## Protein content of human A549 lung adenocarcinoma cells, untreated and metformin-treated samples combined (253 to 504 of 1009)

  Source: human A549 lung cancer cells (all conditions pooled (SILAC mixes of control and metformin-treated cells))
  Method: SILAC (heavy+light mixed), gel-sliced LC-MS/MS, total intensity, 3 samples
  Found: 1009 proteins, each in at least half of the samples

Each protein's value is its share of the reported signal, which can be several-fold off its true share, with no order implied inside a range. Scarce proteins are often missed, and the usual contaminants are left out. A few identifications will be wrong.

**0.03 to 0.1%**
  ACO1 Cytoplasmic aconitate hydratase
  ARF4 ADP-ribosylation factor 4
  CBR1 Carbonyl reductase [NADPH] 1
  CCT6A T-complex protein 1 subunit zeta
  CKAP4 Cytoskeleton-associated protein 4
  FKBP4 Peptidyl-prolyl cis-trans isomerase FKBP4
  GARS1 Glycine--tRNA ligase
  HSPA2 Heat shock-related 70 kDa protein 2
  IGF2BP1 Insulin-like growth factor 2 mRNA-binding protein 1
  IMMT MICOS complex subunit MIC60
  KYNU Kynureninase
  MARCKS Myristoylated alanine-rich C-kinase substrate
  PGM1 Phosphoglucomutase-1
  RAB5C Ras-related protein Rab-5C
  RARS1 Arginine--tRNA ligase, cytoplasmic
  RPL17 Large ribosomal subunit protein uL22
  RPL5 Large ribosomal subunit protein uL18
  RPL9 Large ribosomal subunit protein uL6
  SEPTIN7 Septin-7
  SERBP1 SERPINE1 mRNA-binding protein 1
  SFN 14-3-3 protein sigma
  SLC25A11 Mitochondrial 2-oxoglutarate/malate carrier protein
  SUB1 Activated RNA polymerase II transcriptional coactivator p15
  TFRC Transferrin receptor protein 1
  TUBA1A/TUBA3E Tubulin alpha-1A chain

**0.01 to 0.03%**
  ADAR Double-stranded RNA-specific adenosine deaminase
  AIMP1 Aminoacyl tRNA synthase complex-interacting multifunctional protein 1
  AK2 Adenylate kinase 2, mitochondrial
  AK3 GTP:AMP phosphotransferase AK3, mitochondrial
  ALCAM CD166 antigen
  ANXA5 Annexin A5
  APEX1 DNA repair nuclease/redox regulator APEX1
  APMAP Adipocyte plasma membrane-associated protein
  APRT Adenine phosphoribosyltransferase
  ATP1A1 Sodium/potassium-transporting ATPase subunit alpha-1
  ATP2A2 Sarcoplasmic/endoplasmic reticulum calcium ATPase 2
  ATP5F1C ATP synthase F(1) complex subunit gamma, mitochondrial
  ATP5F1D ATP synthase F(1) complex subunit delta, mitochondrial
  ATP5PB ATP synthase peripheral stalk subunit b, mitochondrial
  ATP5PD ATP synthase peripheral stalk subunit d, mitochondrial
  BAX Apoptosis regulator BAX
  BCAP31 B-cell receptor-associated protein 31
  BLVRA Biliverdin reductase A
  BZW1 eIF5-mimic protein 2
  C1QBP Complement component 1 Q subcomponent-binding protein, mitochondrial
  CALD1 Caldesmon
  CALU Calumenin
  CAP1 Adenylyl cyclase-associated protein 1
  CAPN1 Calpain-1 catalytic subunit
  CAPNS1 Calpain small subunit 1
  CAPZB F-actin-capping protein subunit beta
  CARS1 Cysteine--tRNA ligase, cytoplasmic
  CAVIN1 Caveolae-associated protein 1
  CCT3 T-complex protein 1 subunit gamma
  CLIC1 Chloride intracellular channel protein 1
  CLTA Clathrin light chain A
  CNDP2 Cytosolic non-specific dipeptidase
  COPB1 Coatomer subunit beta
  COPG1 Coatomer subunit gamma-1
  COX4I1 Cytochrome c oxidase subunit 4 isoform 1, mitochondrial
  CSRP1 Cysteine and glycine-rich protein 1
  CTPS1 CTP synthase 1
  CYC1 Cytochrome c1, heme protein, mitochondrial
  DBNL Drebrin-like protein
  DDX1 ATP-dependent RNA helicase DDX1
  DDX17 Probable ATP-dependent RNA helicase DDX17
  DECR1 2,4-dienoyl-CoA reductase [(3E)-enoyl-CoA-producing], mitochondrial
  DHX9 ATP-dependent RNA helicase A
  DLD Dihydrolipoyl dehydrogenase, mitochondrial
  DLST Dihydrolipoyllysine-residue succinyltransferase component of 2-oxoglutarate dehydrogenase complex, mitochondrial
  DNAH2 Dynein axonemal heavy chain 2
  DNM2 Dynamin-2
  DOP1B Protein DOP1B
  DTYMK Thymidylate kinase
  DUSP3 Dual specificity protein phosphatase 3
  ECHS1 Enoyl-CoA hydratase, mitochondrial
  EEF1B2 Elongation factor 1-beta
  EHD2 EH domain-containing protein 2
  EIF2S2 Eukaryotic translation initiation factor 2 subunit 2
  EIF2S3/EIF2S3B Eukaryotic translation initiation factor 2 subunit 3
  EIF3CL/EIF3C Eukaryotic translation initiation factor 3 subunit C-like protein
  EIF3F Eukaryotic translation initiation factor 3 subunit F
  EIF3H Eukaryotic translation initiation factor 3 subunit H
  EIF4G1 Eukaryotic translation initiation factor 4 gamma 1
  ERGIC1 Endoplasmic reticulum-Golgi intermediate compartment protein 1
  ERP29 Endoplasmic reticulum resident protein 29
  ETF1 Eukaryotic peptide chain release factor subunit 1
  ETFB Electron transfer flavoprotein subunit beta
  FAM120A Constitutive coactivator of PPAR-gamma-like protein 1
  FARSB Phenylalanine--tRNA ligase beta subunit
  FDXR NADPH:adrenodoxin oxidoreductase, mitochondrial
  FSCN1 Fascin
  FTL Ferritin light chain
  FUBP1 Far upstream element-binding protein 1
  G3BP1 Ras GTPase-activating protein-binding protein 1
  GCLC Glutamate--cysteine ligase catalytic subunit
  GCN1 Stalled ribosome sensor GCN1
  GLOD4 Glyoxalase domain-containing protein 4
  GLRX3 Glutaredoxin-3
  GLS Glutaminase kidney isoform, mitochondrial
  GNAS/GNAL Guanine nucleotide-binding protein G(s) subunit alpha isoforms XLas
  GRHPR Glyoxylate reductase/hydroxypyruvate reductase
  GSTO1 Glutathione S-transferase omega-1
  H1-10 Histone H1.10
  H2BC18/H2BC12/H2BC11/… Histone H2B type 2-F
  HMGA1 High mobility group protein HMG-I/HMG-Y
  HMGB2 High mobility group protein B2
  HNRNPA2B1 Heterogeneous nuclear ribonucleoproteins A2/B1
  HNRNPA3 Heterogeneous nuclear ribonucleoprotein A3
  HNRNPF Heterogeneous nuclear ribonucleoprotein F
  HNRNPM Heterogeneous nuclear ribonucleoprotein M
  HSPH1 Heat shock protein 105 kDa
  ILF2 Interleukin enhancer-binding factor 2
  ILF3 Interleukin enhancer-binding factor 3
  IPO5 Importin-5
  IPO7 Importin-7
  KHDRBS1 KH domain-containing, RNA-binding, signal transduction-associated protein 1
  KHSRP Far upstream element-binding protein 2
  KIF5B Kinesin-1 heavy chain
  LACTB2 Endoribonuclease LACTB2
  LETM1 Mitochondrial proton/calcium exchanger protein
  LRRFIP1 Leucine-rich repeat flightless-interacting protein 1
  LYPLA1 Acyl-protein thioesterase 1
  M0QYT0 RRM domain-containing protein
  MAP1B Microtubule-associated protein 1B
  MAPRE1 Microtubule-associated protein RP/EB family member 1
  MARS1 Methionine--tRNA ligase, cytoplasmic
  MAT2A S-adenosylmethionine synthase isoform type-2
  MDH1 Malate dehydrogenase, cytoplasmic
  MRPL12 Large ribosomal subunit protein bL12m
  MRPL47 Large ribosomal subunit protein uL29m
  MYBBP1A Myb-binding protein 1A
  MYH10 Myosin-10
  NACA Nascent polypeptide-associated complex subunit alpha, muscle-specific form
  NLN Neurolysin, mitochondrial
  NMT1 Glycylpeptide N-tetradecanoyltransferase 1
  NNMT Nicotinamide N-methyltransferase
  NPEPPS Puromycin-sensitive aminopeptidase
  NSFL1C NSFL1 cofactor p47
  NUDC Nuclear migration protein nudC
  NUDT21 Cleavage and polyadenylation specificity factor subunit 5
  NUDT5 ADP-sugar pyrophosphatase
  OLA1 Obg-like ATPase 1
  PAICS Bifunctional phosphoribosylaminoimidazole carboxylase/phosphoribosylaminoimidazole succinocarboxamide synthetase
  PARK7 Parkinson disease protein 7
  PCNP PEST proteolytic signal-containing nuclear protein
  PDLIM1 PDZ and LIM domain protein 1
  PDLIM5 PDZ and LIM domain protein 5
  PFKP ATP-dependent 6-phosphofructokinase, platelet type
  PGM2L1 Glucose 1,6-bisphosphate synthase
  PGRMC1 Membrane-associated progesterone receptor component 1
  PHGDH D-3-phosphoglycerate dehydrogenase
  PICALM Phosphatidylinositol-binding clathrin assembly protein
  PITRM1 Presequence protease, mitochondrial
  POR NADPH--cytochrome P450 reductase
  PPME1 Protein phosphatase methylesterase 1
  PPP1CB Serine/threonine-protein phosphatase PP1-beta catalytic subunit
  PPP2R1A Serine/threonine-protein phosphatase 2A 65 kDa regulatory subunit A alpha isoform
  PRDX3 Thioredoxin-dependent peroxide reductase, mitochondrial
  PSAT1 Phosphoserine aminotransferase
  PSMA4 Proteasome subunit alpha type-4
  PSMA6 Proteasome subunit alpha type-6
  PSMC2 26S proteasome regulatory subunit 7
  PSMC6 26S proteasome regulatory subunit 10B
  PSMD1 26S proteasome non-ATPase regulatory subunit 1
  PSMD12 26S proteasome non-ATPase regulatory subunit 12
  PSMD13 26S proteasome non-ATPase regulatory subunit 13
  PSMD3 26S proteasome non-ATPase regulatory subunit 3
  PSME1 Proteasome activator complex subunit 1
  PSME2 Proteasome activator complex subunit 2
  PTMS Parathymosin
  QARS1 Glutamine--tRNA ligase
  RAB2A/RAB2B Ras-related protein Rab-2A
  RAB6A Ras-related protein Rab-6A
  RAB7A Ras-related protein Rab-7a
  RAC1/RAC3 Ras-related C3 botulinum toxin substrate 1
  RAD23A UV excision repair protein RAD23 homolog A
  RANBP1 Ran-specific GTPase-activating protein
  RBBP7 Histone-binding protein RBBP7
  RCN1 Reticulocalbin-1
  RDX Radixin
  REEP5 Receptor expression-enhancing protein 5
  RHOA Transforming protein RhoA
  RPL10A Large ribosomal subunit protein uL1
  RPL12 Large ribosomal subunit protein uL11
  RPL15 Large ribosomal subunit protein eL15
  RPL18 Large ribosomal subunit protein eL18
  RPL19 Large ribosomal subunit protein eL19
  RPL21 Large ribosomal subunit protein eL21
  RPL26/RPL26L1 Large ribosomal subunit protein uL24
  RPL27 Large ribosomal subunit protein eL27
  RPL32 Large ribosomal subunit protein eL32
  RPL6 Large ribosomal subunit protein eL6
  RPL8 Large ribosomal subunit protein uL2
  RPLP2 Large ribosomal subunit protein P2
  RPN1 Dolichyl-diphosphooligosaccharide--protein glycosyltransferase subunit 1
  RPS10/RPS10P5 Small ribosomal subunit protein eS10
  RPS17 Small ribosomal subunit protein eS17
  RPS18 Small ribosomal subunit protein uS13
  RPS24 Small ribosomal subunit protein eS24
  RPS3A Small ribosomal subunit protein eS1
  RPS6 Small ribosomal subunit protein eS6
  RRAS Ras-related protein R-Ras
  RTN4 Reticulon-4
  SAR1A Small COPII coat GTPase SAR1A
  SEC22B Vesicle-trafficking protein SEC22b
  SEC23A Protein transport protein Sec23A
  SERPINB1 Leukocyte elastase inhibitor
  SERPINH1 Serpin H1
  SF3A1 Splicing factor 3A subunit 1
  SF3B1 Splicing factor 3B subunit 1
  SLC7A5 Large neutral amino acids transporter small subunit 1
  SNRPA U1 small nuclear ribonucleoprotein A
  SNX2 Sorting nexin-2
  SNX3 Sorting nexin-3
  SOD2 Superoxide dismutase [Mn], mitochondrial
  SPR Sepiapterin reductase
  SQOR Sulfide:quinone oxidoreductase, mitochondrial
  SRC Proto-oncogene tyrosine-protein kinase Src
  SRI Sorcin
  SRSF2 Serine/arginine-rich splicing factor 2
  SRSF7 Serine/arginine-rich splicing factor 7
  ST13/ST13P5/ST13P4 Hsc70-interacting protein
  STAT1 Signal transducer and activator of transcription 1-alpha/beta
  STMN1 Stathmin
  SUCLG2 Succinate--CoA ligase [GDP-forming] subunit beta, mitochondrial
  TMED9 Transmembrane emp24 domain-containing protein 9
  TNPO1/TNPO2 Transportin-1
  TOMM40 Mitochondrial import receptor subunit TOM40 homolog
  TPD52 Tumor protein D52
  TPD52L2 Tumor protein D54
  TPM2 Tropomyosin beta chain
  TRAP1 Heat shock protein 75 kDa, mitochondrial
  TUBA4A Tubulin alpha-4A chain
  TUBB3 Tubulin beta-3 chain
  TXNDC5 Thioredoxin domain-containing protein 5
  U2SURP U2 snRNP-associated SURP motif-containing protein
  UBA2 SUMO-activating enzyme subunit 2
  UQCRC1 Cytochrome b-c1 complex subunit 1, mitochondrial
  USO1 General vesicular transport factor p115
  USP5 Ubiquitin carboxyl-terminal hydrolase 5
  VAPA Vesicle-associated membrane protein-associated protein A
  VARS1 Valine--tRNA ligase
  VASP Vasodilator-stimulated phosphoprotein
  VAT1 Synaptic vesicle membrane protein VAT-1 homolog
  VDAC3 Non-selective voltage-gated ion channel VDAC3
  WDR1 WD repeat-containing protein 1
  YARS1 Tyrosine--tRNA ligase, cytoplasmic
  ZYX Zyxin

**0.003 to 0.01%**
  PSMC5 26S proteasome regulatory subunit 8
  THUMPD1 THUMP domain-containing protein 1
  TNKS1BP1 182 kDa tankyrase-1-binding protein